Sus scrofa TRA2B (Transformer 2 beta homolog) [A0A5G2QFH4]

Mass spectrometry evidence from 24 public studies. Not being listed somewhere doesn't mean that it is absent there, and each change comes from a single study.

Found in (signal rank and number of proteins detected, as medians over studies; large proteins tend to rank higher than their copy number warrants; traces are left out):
- pancreatic ductal organoids — rank 430 of 8300 (1 study)
- pancreas — rank 610 of 6500 (2 studies, 310 to 910)
- stomach fundus — rank 380 of 2400 (1 study)
- peripheral blood mononuclear cells — rank 420 of 2800 (1 study)
- lung — rank 760 of 4600 (1 study)
- glomerulus — rank 490 of 1400 (1 study)
- ileum — rank 820 of 3300 (1 study)
- artery — rank 660 of 2100 (1 study)
- endometrium — rank 1100 of 5100 (1 study)
- distal colon — rank 910 of 3200 (1 study)
- breast — rank 760 of 2200 (1 study)
- cecum — rank 980 of 3500 (1 study)
- proximal colon — rank 990 of 3500 (1 study)
- airway leukocytes — rank 900 of 2400 (1 study)
- liver — rank 1400 of 5600 (1 study)
- jejunum — rank 1100 of 3500 (1 study)
- lung lower lobe — rank 1000 of 3200 (1 study)
- lung upper lobe — rank 1100 of 2900 (1 study)
- longissimus dorsi muscle — rank 1400 of 5100 (1 study)
- lung — rank 1300 of 4200 (2 studies, 830 to 1800)
- small intestine submucosa — rank 750 of 1300 (1 study)
- duodenum — rank 1400 of 3500 (1 study)
- IPEC-J2 cells (Sus scrofa with Salmonella enterica) — rank 1100 of 2100 (1 study)
- granulosa cells — rank 1500 of 3700 (2 studies, 1100 to 1900)
- anterior pituitary cells — rank 2200 of 6400 (1 study)
- kidney — rank 1600 of 3300 (1 study)
- left atrium — rank 2100 of 5200 (1 study)
- right ventricle — rank 2100 of 5000 (1 study)
- left ventricle — rank 2100 of 5000 (1 study)
- right atrium — rank 2200 of 5200 (1 study)
- skeletal muscle — rank 1800 of 3000 (1 study)
- pituitary gland — rank 2600 of 6400 (1 study)
- cerebral cortex — rank 2400 of 4600 (1 study)
- caudate nucleus — rank 2700 of 5100 (1 study)

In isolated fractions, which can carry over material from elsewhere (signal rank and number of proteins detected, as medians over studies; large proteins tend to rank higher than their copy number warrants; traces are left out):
- artery, decellularized extracellular matrix — rank 610 of 2400 (1 study)

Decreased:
- longissimus dorsi muscle of large-body Lijiang pigs | 6 months vs 0 months old, large-body Lijiang pigs | 5.2x (n=3)
- longissimus dorsi muscle of small-body Lijiang pigs | 6 months vs 0 months old, small-body Lijiang pigs | 3.6x (n=3)